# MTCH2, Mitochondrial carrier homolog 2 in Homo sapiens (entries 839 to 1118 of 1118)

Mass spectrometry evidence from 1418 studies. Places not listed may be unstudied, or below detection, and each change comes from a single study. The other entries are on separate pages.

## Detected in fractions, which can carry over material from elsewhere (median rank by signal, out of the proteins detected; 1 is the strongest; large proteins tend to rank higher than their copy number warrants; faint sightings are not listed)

* substantia nigra, synaptosomes  #110 of 1100 (1 study)
* U2OS cells, mitochondria  #160 of 2100 (1 study)
* SH-SY5Y cells, mitochondria  #190 of 3000 (1 study)
* SHEP21N cells, membranes  #200 of 3200 (1 study)
* HCT116 cells, mitochondria  #150 of 1900 (2 studies, 61 to 250)
* dermal fibroblasts, extracellular matrix  #130 of 1400 (1 study)
* kidney tubulointerstitium, cellular fraction  #160 of 2000 (1 study)
* NGP cells, plasma membrane  #270 of 5500 (1 study)
* iPSC-derived cardiac fibroblast matrix, decellularized extracellular matrix  #280 of 5700 (1 study)
* Kelly cells, plasma membrane  #210 of 3400 (1 study)
* neuroblastoma xenograft, plasma membrane  #260 of 4300 (1 study)
* SK-BR-3 cells, membranes  #200 of 2500 (1 study)
* IMR-90 cells, insoluble fraction  #340 of 7300 (1 study)
* T47D cells, mitochondria  #190 of 2100 (1 study)
* MCF7 cells, membrane and organelle fraction  #180 of 1800 (1 study)
* adipocytes, mitochondria  #190 of 2000 (1 study)
* PNT2 cells, membranes  #230 of 3000 (1 study)
* MCF-12F cells, mitochondria  #200 of 2100 (1 study)
* pancreatic cancer cell lines, cell surface  #280 of 3600 (1 study)
* fibroblasts, mitochondria  #230 of 2300 (1 study)
* myeloma cell lines, cell surface  #140 of 850 (1 study)
* liver, RIPA-soluble fraction  #240 of 2200 (1 study)
* NALM-6 cells, SMA-resistant membranes  #120 of 580 (1 study)
* NBL-S cells, plasma membrane  #360 of 4800 (1 study)
* glomerulus, cellular fraction  #250 of 2300 (1 study)
* trophectoderm stem cells, nanovesicles  #240 of 2100 (1 study)
* SH-SY5Y cells, plasma membrane  #360 of 4600 (1 study)
* NCCIT cells, membranes  #320 of 3400 (1 study)
* BV-173 cells, cell surface  #280 of 2500 (1 study)
* umbilical vein endothelial cells, mitochondria (Homo sapiens with Acinetobacter baumannii)  #290 of 2600 (1 study)
* N/TERT keratinocytes, cell surface  #300 of 2800 (1 study)
* MDA-MB-231 cells, membranes  #380 of 4300 (1 study)
* U2OS cells, chromatin  #320 of 3100 (1 study)
* HepG2 cells, mitochondria  #240 of 1700 (1 study)
* LAPC-4 cells, extracellular vesicles  #460 of 5600 (1 study)
* foreskin fibroblasts, nucleus  #410 of 4500 (1 study)
* P493-6 cells, membranes  #330 of 2700 (1 study)
* K562 cells, mitochondria insoluble fraction  #340 of 2700 (1 study)
* MIA PaCa-2 cells, membranes  #310 of 2300 (1 study)
* retinal pigment epithelium, mitochondria-enriched fraction  #440 of 4100 (1 study)
* cerebral cortex, microvessels  #540 of 6100 (1 study)
* engineered vascular tissue, ECM-enriched extract (guanidine)  #620 of 7800 (1 study)
* SU-DHL-5 cells, chromatin  #420 of 3400 (1 study)
* RPMI 8226 cells, cell surface  #390 of 2900 (2 studies, 360 to 420)
* hippocampus, lysis buffer extract  #480 of 4300 (1 study)
* B-ALL cell lines, cell surface  #200 of 750 (1 study)
* HEK293F cells, microsomes  #440 of 3500 (1 study)
* RS4;11 cells, cell surface  #380 of 2600 (1 study)
* rhabdomyosarcoma cells, membranes  #500 of 4500 (1 study)
* L363 cells, cell surface  #410 of 3000 (1 study)
* monocyte-derived macrophages, cell surface  #230 of 890 (1 study)
* pancreatic cancer cell lines, culture medium  #320 of 1800 (1 study)
* engineered vascular tissue, soluble extract  #700 of 8100 (1 study)
* MRC-5 cells, membranes  #410 of 2800 (1 study)
* NCI-H358 cells in decellularized lung scaffold, extracellular matrix extract (Homo sapiens with Rattus norvegicus)  #430 of 3000 (1 study)
* TOM-1 cells, cell surface  #380 of 2300 (1 study)
* T128 cells, cell surface  #420 of 2800 (1 study)
* skeletal muscle, mitochondria-enriched fraction  #260 of 1100 (1 study)
* retina, RIPA buffer extract  #550 of 4600 (1 study)
* brain white matter, myelin  #550 of 4600 (1 study)
* MDA-MB-231 cells, mitochondria  #370 of 2100 (1 study)
* HEK293 cells, mitochondria  #460 of 3100 (6 studies, 230 to 840)
* iPSC-derived cortical neurons, insoluble fraction  #480 of 3200 (1 study)
* kidney organoids, extracellular matrix  #500 of 3500 (1 study)
* cerebral cortex, insoluble fraction  #290 of 1200 (1 study)
* HEK293F cells, nucleus  #620 of 5100 (1 study)
* NLF cells, plasma membrane  #570 of 4300 (1 study)
* virions (Human betaherpesvirus 5 with Homo sapiens)  #460 of 2800 (1 study)
* pancreatic stellate cells, cell surface  #370 of 1800 (1 study)
* HCT116 cells, membranes  #490 of 3100 (2 studies, 400 to 580)
* SUP-B15 cells, cell surface  #430 of 2300 (1 study)
* EBV B lymphoblastoid cells, cell surface  #480 of 2700 (1 study)
* kidney organoids, cellular fraction  #590 of 4100 (1 study)
* HEK293F cells, sucrose cushion pellet  #420 of 2000 (1 study)
* skin, amyloid fibril extract  #400 of 1900 (1 study)
* MIA PaCa-2 cells, cell surface  #350 of 1300 (1 study)
* SH-SY5Y cells, cell surface  #460 of 2300 (1 study)
* A549 cells, early endosomes (Homo sapiens with Influenza A virus)  #850 of 7400 (1 study)
* MOLM-13 cells, mitochondria  #450 of 2100 (1 study)
* substantia nigra pars compacta, neuromelanin granules  #350 of 1200 (1 study)
* middle frontal gyrus, membranes  #440 of 1700 (1 study)
* BEL-1 cells, cell surface  #530 of 2300 (1 study)
* PANC-1 cells, cell surface  #420 of 1400 (1 study)
* DOK cells, migrasomes  #520 of 2300 (1 study)
* HCT116 cells, nucleus  #680 of 3500 (3 studies, 140 to 720)
* kidney tubulointerstitium, extracellular matrix-enriched fraction  #450 of 1500 (1 study)
* MDS-L cells, nucleus  #560 of 2400 (1 study)
* SEM cells, cell surface  #560 of 2400 (1 study)
* BEAS-2B cells, cytoplasm  #720 of 3800 (1 study)
* myoblasts, membranes  #640 of 3000 (1 study)
* AMO-1 cells, cell surface  #600 of 2600 (3 studies, 460 to 660)
* HD-MB03 cells, nucleus  #550 of 2200 (1 study)
* hippocampus, RIPA buffer extract  #770 of 4200 (1 study)
* ARPE-19 cells, late endosomes  #590 of 2400 (1 study)
* foreskin fibroblasts, cytoplasm  #940 of 5900 (1 study)
* MDA-MB-231 cells, extracellular vesicles  #580 of 2000 (1 study)
* K562 cells, mitochondria soluble fraction  #600 of 2200 (1 study)
* REH cells, cell surface  #620 of 2300 (1 study)
* 16HBE14o- cells, microvesicles  #810 of 3800 (1 study)
* MM.1S cells, cell surface  #720 of 2900 (1 study)
* NB-EBC1 cells, plasma membrane  #950 of 5000 (1 study)
* HCT116 cells, cytoplasm  #700 of 2700 (1 study)
* cerebral cortex, synaptoneurosomes  #1000 of 5400 (1 study)
* U2OS cells, microtubule-enriched residue  #770 of 2800 (1 study)
* retina, lysis buffer extract  #980 of 4400 (1 study)
* spinal cord, synaptoneurosomes  #1100 of 5500 (1 study)
* fetal cortex cerebroids, soluble ECM fraction  #800 of 2800 (1 study)
* H1299 cells, nuclear inclusions  #890 of 3300 (1 study)
* ascites, extracellular vesicles  #840 of 2900 (1 study)
* KBM-7 cells, chromatin  #900 of 3200 (1 study)
* HEK293 cells, soluble fraction  #1100 of 4300 (1 study)
* A549 cells, late endosomes (Homo sapiens with Influenza A virus)  #1600 of 7200 (1 study)
* BLaER1 cells, chromatin  #1300 of 4800 (1 study)
* HEK293T cells, microsomes  #1800 of 6400 (1 study)
* fibroblasts, organelles (Homo sapiens with Murine respirovirus)  #1900 of 6700 (1 study)
* fibroblasts, organelles  #1900 of 6700 (1 study)
* fibroblasts, nucleus  #2000 of 6600 (1 study)

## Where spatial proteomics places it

* mitochondrion  U2OS cells, NCI-H1568 cells, NCI-H1975 cells, NCI-H2009 cells, NCI-H727 cells, Flp-In 293 cells, MRC-5 cells, fibroblasts, HFFF2 cells, HEK293 cells, THP-1 cells, iNeurons, iPSC-CMs, A549 cells

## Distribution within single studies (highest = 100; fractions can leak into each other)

* T47D cells 100, HCC1419 cells 85, MCF7 cells 82, SUM149PT cells 76, down to CAL-51 cells 51
* HCC2157 cells 100, HCC1599 cells 67, BT-549 cells 60, SUM185PE cells 60, down to HCC1937 cells 49
* hepatocytes 100, hepatic stellate cells 12, Kupffer cells 11, liver sinusoidal endothelial cells 6
* BV-173 cells cell surface 100, RS4;11 cells cell surface 79, TOM-1 cells cell surface 75, SUP-B15 cells cell surface 66, down to KOPN-8 cells cell surface 26
* HL-60 cells 100, Kasumi-1 cells 78, MM6 cells 62, KG-1 cells 59, down to SET-2 cells 18
* SU.86.86 cells 100, KYSE-270 cells 61, TT cells 55, COR-L24 cells 39
* foreskin fibroblasts 100, embryonic stem cells 47, 2102Ep cells 45
* NUGC cells 100, MKN cells 66, HFE cells 46
* fractions of trophectoderm stem cells: nanovesicles 100, whole 29, extracellular vesicles 12
* adipocytes 100, white adipose tissue 37, stromal vascular fraction 23
* Hep3B cells 100, HepG2 cells 83, HuH-1 cells 80, PLC/PRF/5 cells 52, down to PH5CH hepatocytes 23
* K562 cells 100, NCI-H1975 cells 76, SK-MEL-2 cells 69, A431 cells 68, down to LPS141 cells 29
* AsPC-1 cells 100, Panc 10.05 cells 92, PANC-1 cells 91, MIA PaCa-2 cells 78, down to HPAC cells 30
* HepG2 cells 100, LNCaP cells 61, A549 cells 46, GAMG cells 43, down to U2OS cells 7
* Hep3B cells 100, HepG2 cells 83, HuH-1 cells 80, PLC/PRF/5 cells 52, down to PH5CM-LTb1 cells 22
* NBL-S cells 100, SH-SY5Y cells 94, NLF cells 46
* OVSAHO cells 100, CaOV3 cells 99, KURAMOCHI cells 83, SK-OV-3 cells 53, down to IGROV1 cells 29
* gastric tumor tissue 100, gastric tumor tissue immune cells 28, gastric tumor stroma 26
* T47D cells mitochondria 100, MCF-12F cells mitochondria 94, MDA-MB-231 cells mitochondria 39
* fractions of MDA-MB-231 cells: motile vesicles 100, blebbisomes 82, large extracellular vesicles 29, small extracellular vesicles 1

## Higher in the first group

* 6 Gy irradiation (48 h) vs untreated, in PBRM1 knockout cells, in human 1BR3-hTERT immortalized fibroblasts: 1.3-fold (n=2)
* thalidomide-degrader-resistant vs parental, in human A1847 ovarian cancer cells: 1.5-fold (n=4)
* CR-1-31-B (10 nM, 36 h) vs DMSO, in human A375 melanoma cells: 1.6-fold (n=4)
* CR-1-31-B (10 nM, 36 h) vs DMSO, in BRAF-inhibitor-resistant human A375R melanoma cells selected with PLX4032: 1.5-fold (n=4)
* adipogenic differentiation (14 days) vs undifferentiated, in human bone marrow-derived mesenchymal stromal cells expanded in culture: 3.2-fold (n=5)
* cortical organoids (IDMA medium) vs undifferentiated iPSCs, in 10-week cortical organoids differentiated from human induced pluripotent stem cells vs human induced pluripotent stem cells (UCLiOO017-A-1 line): 2.5-fold (n=3)
* cortical organoids (BrainPhys medium) vs undifferentiated iPSCs, in 10-week cortical organoids differentiated from human induced pluripotent stem cells vs human induced pluripotent stem cells (UCLiOO017-A-1 line): 5.6-fold (n=3)
* 30 days of differentiation vs undifferentiated stem cells, in human neocortex-derived neuroepithelial stem cell cultures: 3.1-fold (n=3)
* 60 days of differentiation vs undifferentiated stem cells, in human neocortex-derived neuroepithelial stem cell cultures: 3.7-fold (n=3)
* 90 days of differentiation vs undifferentiated stem cells, in human neocortex-derived neuroepithelial stem cell cultures: 4.4-fold (n=3)
* 120 days of differentiation vs undifferentiated stem cells, in human neocortex-derived neuroepithelial stem cell cultures: 2.9-fold (n=2)
* rosiglitazone vs solvent control, in adipocytes differentiated in culture from stromal vascular fraction cells of human subcutaneous adipose tissue: 5-fold (n=7)
* doxycycline-induced EWSR1-FLI1 knockdown vs untreated, in human EW-1 Ewing sarcoma cells with doxycycline-inducible EWSR1-FLI1 shRNA: 1.6-fold (n=3)
* YRDC knockdown vs control knockdown, both in high threonine medium, in human GSC456 glioblastoma stem cells: 1.4-fold (n=4)
* gefitinib-resistant HCC827/GR vs parental HCC827, in human HCC827 lung adenocarcinoma cells: 2.3-fold (n=3)
* MFN2-FLAG re-expression vs MFN2 knockout, in human HEK293 cells: 1.7-fold (n=5)
* day 12 of hepatogenic differentiation vs day 0 undifferentiated, in human induced pluripotent stem cells undergoing hepatogenic differentiation: 2.2-fold (n=4)
* day 12 of HC3X differentiation vs day 0 undifferentiated, in human induced pluripotent stem cells undergoing hepatogenic differentiation: 3.2-fold (n=4)
* day 20 of HC3X differentiation vs day 0 undifferentiated, in human induced pluripotent stem cells undergoing hepatogenic differentiation: 4.4-fold (n=4)
* venetoclax-azacitidine resistant subline vs parental, in human HL-60 acute myeloid leukemia cells: 1.7-fold (n=4)
* poliovirus (4 h) vs mock, in polysomes isolated from human Huh7 cells: 4.2-fold (n=3)
* replicative senescent vs proliferative, both ATP-supplemented, in NP-40-insoluble fraction of human IMR90 lung fibroblasts: 1.9-fold (n=4)
* differentiation time point 10 vs time point 1, in human iPSC-derived NGN2-induced glutamatergic neurons: 2.6-fold (n=2)
* day 4 vs day 0 of neuronal differentiation, in H9 human embryonic stem cells differentiating into induced neurons by NGN2 induction: 1.3-fold (n=2)
* day 6 vs day 0 of neuronal differentiation, in H9 human embryonic stem cells differentiating into induced neurons by NGN2 induction: 1.3-fold (n=2)
* day 8 vs day 0 of neuronal differentiation, in H9 human embryonic stem cells differentiating into induced neurons by NGN2 induction: 1.7-fold (n=2)
* day 10 vs day 0 of neuronal differentiation, in H9 human embryonic stem cells differentiating into induced neurons by NGN2 induction: 1.8-fold (n=2); this study has 2 more such comparisons
* 9 days of differentiation vs undifferentiated iPSCs, in human iPSC-derived NGN2-induced glial-free excitatory neurons (igNeurons) differentiated from iPSCs: 2.1-fold (n=3)
* day 40 neurons vs undifferentiated iPSCs, in human iPSC-derived NGN2-induced glial-free excitatory neurons (igNeurons) differentiated from iPSCs: 3.1-fold (n=3)
* day 7 of neuronal induction vs undifferentiated iPSCs, in human iPSC-derived cells carrying doxycycline-inducible NGN2, cultured feeder-free: 2.2-fold (n=3)
* day 14 of neuronal induction vs undifferentiated iPSCs, in human iPSC-derived cells carrying doxycycline-inducible NGN2, cultured feeder-free: 2.7-fold (n=3)
* day 60 vs day 5 of maturation, wild type, in human iPSC-derived cardiomyocytes: 3.4-fold (n=3)
* day 60 vs day 5 of maturation, cTnC D65A mutant, in human iPSC-derived cardiomyocytes: 2.8-fold (n=3)
* day 3 of neuronal differentiation vs undifferentiated iPSCs, in human KOLF2.1J iPSCs differentiated into neurons in culture: 1.6-fold (n=5)
* day 7 of neuronal differentiation vs undifferentiated iPSCs, in human KOLF2.1J iPSCs differentiated into neurons in culture: 2.8-fold (n=5)
* day 10 of neuronal differentiation vs undifferentiated iPSCs, in human KOLF2.1J iPSCs differentiated into neurons in culture: 2.8-fold (n=5)
* day 14 of neuronal differentiation vs undifferentiated iPSCs, in human KOLF2.1J iPSCs differentiated into neurons in culture: 3-fold (n=5); this study has 2 more such comparisons
* day 3 vs day 0 of doxycycline-induced NGN3 differentiation, in human NGN3-inducible iPSC-derived neurons (NGN3m line) differentiated in culture: 2.8-fold (n=3)
* day 5 vs day 0 of doxycycline-induced NGN3 differentiation, in human NGN3-inducible iPSC-derived neurons (NGN3m line) differentiated in culture: 2.7-fold (n=3)
* day 7 of differentiation vs day 0 iPSCs, in human Ff-I01 iPSCs differentiated into hepatocyte-like cells in 2D culture: 1.5-fold (n=3)
* day 9 of differentiation vs day 0 iPSCs, in human Ff-I01 iPSCs differentiated into hepatocyte-like cells in 2D culture: 1.5-fold (n=3)
* day 11 of differentiation vs day 0 iPSCs, in human Ff-I01 iPSCs differentiated into hepatocyte-like cells in 2D culture: 2.3-fold (n=3)
* day 13 of differentiation vs day 0 iPSCs, in human Ff-I01 iPSCs differentiated into hepatocyte-like cells in 2D culture: 3.3-fold (n=3); this study has 2 more such comparisons
* imatinib-resistant ImR vs parental K562, both drug-free, in human K562 chronic myeloid leukemia cells and their imatinib-resistant derivative ImR: 1.5-fold (n=4)
* hepatocellular carcinoma vs intrahepatic cholangiocarcinoma on normal liver, in fresh-frozen tumour tissue from patients with liver or bile duct cancers: 3-fold (n=6)
* LNCaP prostate cancer cells vs benign RWPE-1 cells, both in MEM, in human LNCaP prostate cancer cells vs human RWPE-1 benign prostate epithelial cells: 1.7-fold (n=3)
* compound T (48 h) vs DMSO, in human LNCaP cells: 1.6-fold (n=3)
* fibrotic uninvolved airways vs non-fibrotic control airways, in airway cells laser-microdissected from human lung tissue sections: 2.2-fold (n=6)
* fibrotic honeycomb airways vs non-fibrotic control airways, in airway cells laser-microdissected from human lung tissue sections: 2.6-fold (n=6)
* tamoxifen-resistant (TAMR) vs parental, both serum-starved and unstimulated, in human MCF7 breast cancer cells: 1.6-fold (n=3)
* palbociclib (7 days) vs DMSO, in serum-containing medium, in human MDA-MB-231 breast cancer cells: 1.6-fold (n=2)
* palbociclib (7 days) vs DMSO, serum-free medium for the last 24 h, in human MDA-MB-231 breast cancer cells: 1.6-fold (n=3)
* Plasmax vs DMEM culture medium, in human MDA-MB-231BR breast cancer cells: quantified only in Plasmax (n=3)
* RMC-7977 (168 h) vs DMSO, in human PANC-1 pancreatic cancer cells: 1.6-fold (n=3)
* day 59 duct-like organoids vs day 13 pancreatic progenitors, in pancreatic cells differentiated in vitro from human embryonic stem cell line HUES8: 1.3-fold (n=3)
* 500 nM brequinar (7 days) vs DMSO, in human PaTu-8902 pancreatic cancer cells: 1.7-fold (n=3)
* 5 uM brequinar (7 days) vs DMSO, in human PaTu-8902 pancreatic cancer cells: 1.7-fold (n=3)
* 5 uM brequinar (24 h) vs DMSO, in human PaTu-8988T pancreatic cancer cells: 1.4-fold (n=3)
* day 18 vs day 0 of neuronal induction, 2D culture, in human ReNcell neural stem cells differentiated into neurons: 1.4-fold (n=2)
* day 18 vs day 0 of neuronal induction, 3D culture, in human ReNcell neural stem cells differentiated into neurons: 1.6-fold (n=2)
* enlarged cells vs contact-inhibited cells, both in palbociclib for 6 days, in human RPE1 cells arrested in G1 with palbociclib: 1.4-fold (n=3)
* retinoic acid in 10% FBS for 6 days vs undifferentiated, in human SH-SY5Y neuroblastoma cells: 1.9-fold (n=3)
* differentiation for 10 days vs undifferentiated, wild type, in human SH-SY5Y neuroblastoma cells: 2-fold (n=3)
* 2 days after wounding vs 1 day after wounding, in full-thickness skin biopsies from leg wounds of healthy older adults: 1.4-fold (n=14)
* FB23-2 (8 µM, 24 h) vs DMSO, in patient-derived SU-DIPGXIII diffuse midline glioma cells: 1.9-fold (n=3)
* Semliki Forest virus infection vs mock, in human THP-1 cells: 1.6-fold (n=4)
* PMA-differentiated M0 macrophages vs undifferentiated THP-1 monocytes, in PMA-differentiated human THP-1 macrophages vs human THP-1 cells: 2.7-fold (n=3)
* DON vs untreated, in human U937 promonocytic cells: 1.3-fold (n=3)

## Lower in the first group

* EBV infection (2 days) vs uninfected, in primary B cells isolated from human peripheral blood and cultured: 1.3-fold (n=3)
* EBV infection (4 days) vs uninfected, in primary B cells isolated from human peripheral blood and cultured: 1.3-fold (n=3)
* ERRα shRNA knockdown vs control shRNA, in human Caki-1 clear cell renal carcinoma cells: 1.5-fold (n=3)
* hESC-macrophage engraftment vs no macrophages, day 3, in engineered cardiac microtissues from human embryonic stem cell-derived cardiomyocytes and fibroblasts: 1.6-fold (n=7)
* 1% O2 for 24 h then 24 h normoxia vs healthy normoxia, in choroid plexus organoids grown from a human stem cell line: 2-fold (n=9)
* Plasmax vs DMEM culture medium, in human CRL-1620 brain cancer cells: 2-fold (n=3)
* USP18 knockout vs wild type, both treated with IFN, in human HAP1 cells: 1.6-fold (n=3)
* Orf9b expression vs mock, in TOM70 knockdown cells, in human HEK293 cells grown on glucose medium: 2.1-fold (n=4)
* HA-tagged Orf9b expression vs mock, in wild-type cells, in human HEK293 cells grown on galactose medium: 1.9-fold (n=4)
* HA-tagged Orf9b expression vs mock, in TOM70 knockdown cells, in human HEK293 cells grown on galactose medium: 1.5-fold (n=4)
* MFN2 knockout vs wild type, in human HEK293 cells: 1.8-fold (n=5)
* PNPLA3-I148M vs wild-type PNPLA3, both treated with oleic acid for 16 h, in human Hep3B hepatoma cells with endogenous PNPLA3 (HiBiT-tagged): 1.3-fold (n=8)
* HNF4A DNA-binding domain deletion vs wild type, at day 9, in hepatic progenitor cells (day 9 of differentiation) derived from human embryonic stem cells: 1.8-fold (n=4)
* HNF4A DNA-binding domain deletion vs wild type, at day 16, in immature hepatocytes (day 16 of differentiation) derived from human embryonic stem cells: 3.5-fold (n=4)
* 25 µM mitragynine (24 h) vs DMSO vehicle, in human HT-29 colorectal adenocarcinoma cells: 2.2-fold (n=5)
* 50 µM mitragynine (24 h) vs DMSO vehicle, in human HT-29 colorectal adenocarcinoma cells: 1.8-fold (n=5)
* iPSC 201B7 vs parental dermal fibroblasts, in human induced pluripotent stem cells 201B7 vs human dermal fibroblasts HDF1388 in culture: 1.7-fold (n=3)
* Crohn's disease vs healthy control, in intestinal biopsies (ileum or colon) from newly diagnosed, treatment-naive patients and healthy controls: 2-fold (n=67)
* pro-fibrotic conditions (no bFGF, higher seeding density) vs control (bFGF), in decellularized extracellular matrix deposited by iPSC-derived cardiac fibroblasts: 2.1-fold (n=3)
* chronic BRAF-inhibitor resistant vs parental, both DMSO-treated, in human K029A melanoma cells: 2.4-fold (n=3)
* MYLIP knockdown vs non-targeting control, in lysosomes isolated by Lyso-IP from human K562 CRISPRi cells (total lysosomal extract): 1.4-fold (n=3)
* chromophobe renal cell carcinoma tumour vs adjacent healthy kidney tissue, in adjacent non-tumour kidney tissue from patients with chromophobe renal cell carcinoma: 1.7-fold (n=10)
* polyomavirus BK nephropathy vs stable graft function control, in formalin-fixed paraffin-embedded kidney transplant biopsies from patients: 4-fold (n=5, technical repeats)
* day 34 vs day 22 of differentiation, in kidney organoids differentiated from human induced pluripotent stem cells: 1.8-fold (n=3)
* hepatocellular carcinoma tumor vs adjacent non-tumor tissue, in liver tissue from patients with hepatocellular carcinoma: 1.8-fold (n=124)
* lymphocyte-rich hepatocellular carcinoma vs adjacent normal tissue, in formalin-fixed paraffin-embedded liver tissue from patients with hepatocellular carcinoma: 1.9-fold (n=13)
* severe alcohol-related hepatitis vs healthy liver, in RIPA-soluble protein fraction of human liver tissue: 1.6-fold (n=11)
* alcohol-related cirrhosis vs healthy liver, in RIPA-soluble protein fraction of human liver tissue: 1.6-fold (n=11)
* miR-200c knockout vs wild type, both treated with 5 µM doxorubicin for 6 h, in human MCF7 breast cancer cells: 1.5-fold (n=3)
* MDA-MB-231 triple-negative breast cancer cells vs non-tumorigenic MCF-10A cells, in human MDA-MB-231 breast cancer cells vs human MCF-10A breast epithelial cells: 1.7-fold (n=9)
* hydroxychloroquine vs water control, in human MIA PaCa-2 pancreatic cancer cells: 2-fold (n=3)
* COX4I1 sgRNA vs control sgRNA, in mitochondria isolated from human MOLM-13 Cas9-expressing leukemia cells: 1.4-fold (n=3)
* PC3 prostate cancer cells vs benign RWPE-1 cells, both in MEM, in human PC3 prostate cancer cells vs human RWPE-1 benign prostate epithelial cells: 1.8-fold (n=3)
* periprosthetic joint infection vs non-infectious arthroplasty failure, in sonicate fluid from arthroplasty components removed at revision surgery from people: 2.7-fold (n=24)

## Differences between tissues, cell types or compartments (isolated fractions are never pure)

* embryonal carcinoma cells vs foreskin fibroblasts, in Homo sapiens: 1.8-fold lower (n=3)
* late vs early endosomes, infected without amphotericin B, in Homo sapiens A549 cells: 1.9-fold lower (n=3)
* adipocyte-fraction EVs vs stromal vascular fraction EVs, in Homo sapiens extracellular vesicles: 2.4-fold higher (n=11)
* primary adipocytes vs stromal vascular fraction, in Homo sapiens: 3.9-fold higher (n=7)
* density fraction 4 (endo-lysosomal-enriched EVs) vs fraction 1 (plasma membrane-enriched EVs), in extracellular vesicles isolated by density gradient from postmortem brain tissue of individuals with Alzheimer's disease: 2.7-fold higher (n=8)
* density fraction 7 (mitochondria-enriched EVs) vs fraction 4 (endo-lysosomal-enriched EVs), in extracellular vesicles isolated by density gradient from postmortem brain tissue of individuals with Alzheimer's disease: 6.6-fold higher (n=8)
* density fraction 8 vs fraction 1, in extracellular vesicles isolated by density gradient from postmortem brain tissue of individuals with Alzheimer's disease: 17-fold higher (n=5)
* membrane/organelle fraction vs cytosol, resting cells, in Homo sapiens CD4+ T cells: 5.2-fold higher (n=3)
* cortical plate vs ventricular zone, in microdissected layers of human developing neocortex: 2.5-fold higher (n=4, technical repeats)
* nucleus vs cytoplasm in mock-infected cells, in Homo sapiens cultured cells: 2.9-fold higher (n=4)
* embryonic stem cells vs foreskin fibroblasts, in Homo sapiens: 2.1-fold lower (n=3)
* epithelium overlying fibroblastic foci vs IPF alveoli, in laser-capture microdissected formalin-fixed lung tissue from humans: 1.7-fold higher (n=11)
* FOXJ1-positive vs FOXJ1-negative epithelium, in laser-microdissected epithelial cells from human fallopian tube lesions and high-grade serous carcinoma: 1.6-fold higher (n=25)
* fibroblasts vs embryonic stem cells, in Homo sapiens: 1.7-fold higher (n=3)
* nuclear vs cytoplasmic fraction, mock-infected, in Homo sapiens foreskin fibroblasts: 3.3-fold higher (n=3)
* tumor cell regions vs cancer-associated fibroblast regions, in Homo sapiens: 3.9-fold higher (n=3)
* nuclear fraction vs cytoplasmic fraction, in Homo sapiens HEK293F cells: 8.1-fold higher (n=4)
* microsomes vs cell lysate, in human HEK293T cells expressing cleavable epitope-tagged SEC61b: 1.5-fold lower (n=3)
* hepatic stellate cells vs hepatocytes, in Homo sapiens: 8-fold lower (n=3)
* HepG2 cells vs PH5CH hepatocytes, in Homo sapiens: 3.6-fold higher (n=3)
* HLE cells vs PH5CH hepatocytes, in Homo sapiens: 2-fold higher (n=3)
* Huh-7 Lunet hepatoma cells vs HEK293 cells, in Homo sapiens: 2.2-fold higher (n=4)
* KURAMOCHI vs NIHOVCAR3 cells, in Homo sapiens: 1.6-fold higher (n=6)
* liver sinusoidal endothelial cells vs hepatocytes, in Homo sapiens: 16-fold lower (n=3)
* MCF-7 vs HEK293 cells, in Homo sapiens: 2.7-fold higher (n=3)
* MoVes vs small EVs, in extracellular vesicles from human MDA-MB-231 breast cancer cells: 310-fold higher (n=3)
* hSYN1::dTomato+ neurons vs SOX2::EGFP+ progenitors at day 40, in Homo sapiens: 1.4-fold higher (n=3)
* hSYN1::dTomato+ neurons vs SOX2::EGFP+ progenitors at day 60, in Homo sapiens: 1.6-fold higher (n=3)
* hSYN1::dTomato+ neurons vs SOX2::EGFP+ progenitors at day 90, in Homo sapiens: 1.7-fold higher (n=3)
* hSYN1::dTomato+ neurons vs SOX2::EGFP+ progenitors at day 120, in Homo sapiens: 1.4-fold higher (n=3)
* islets vs exocrine tissue, non-pregnant, in Homo sapiens: 2.3-fold higher (n=6)
* stroma vs tumor epithelium, in Homo sapiens: 2.3-fold lower (n=15)
* SCC-25 cells vs HSC-6 cells, in Homo sapiens: 1.5-fold higher (n=3)
* skull vs pelvis, in Homo sapiens: 1.7-fold lower (n=15)
* small extracellular vesicles vs cell lysate, in human SW480 colorectal cancer cells: quantified only in SW480 lysate (n=3)
* small membrane-bound remnants vs cell lysate, in human SW480 colorectal cancer cells: quantified only in SW480 lysate (n=3)
* small membrane-bound remnants vs cell lysate, in human SW620 colorectal cancer cells: 2.8-fold lower (n=3)
* extruded nanovesicles vs whole cell lysate, in Homo sapiens trophectoderm stem cells: 3.1-fold higher (n=5)
* extracellular vesicles vs whole cell lysate, in Homo sapiens trophectoderm stem cells: 2.2-fold lower (n=6)
* whole adipose tissue vs stromal vascular fraction, in Homo sapiens: 1.6-fold higher (n=7)